**AKAP8 A-kinase anchoring protein 8 in Gallus gallus [A0A8V0XM32]**

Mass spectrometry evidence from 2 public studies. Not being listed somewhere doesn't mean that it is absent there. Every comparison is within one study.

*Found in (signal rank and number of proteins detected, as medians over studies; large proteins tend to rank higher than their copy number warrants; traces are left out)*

• DT40 cells; no. 2300 of 4100 (1 study)
• brain; no. 3000 of 6300 (1 study)

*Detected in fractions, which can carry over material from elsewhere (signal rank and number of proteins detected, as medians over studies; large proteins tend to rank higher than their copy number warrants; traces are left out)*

• DT40 cells, chromatin; no. 870 of 4200 (1 study)